## Methylated-DNA-[protein]-cysteine S-methyltransferase DNA binding domain-containing protein (PA4392) in Pseudomonas aeruginosa

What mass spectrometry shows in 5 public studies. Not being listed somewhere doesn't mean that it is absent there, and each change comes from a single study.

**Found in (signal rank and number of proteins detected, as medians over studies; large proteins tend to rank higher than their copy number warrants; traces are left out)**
cultured cells (Pseudomonas aeruginosa with Pseudomonas phage phiKZ) — no. 1000 of 3300 (1 study)
cultured cells (Pseudomonas aeruginosa with Pseudomonas phage WCHPA-P1) — no. 1500 of 3400 (1 study)
cultured cells — no. 1900 of 3800 (4 studies, 980 to 2400)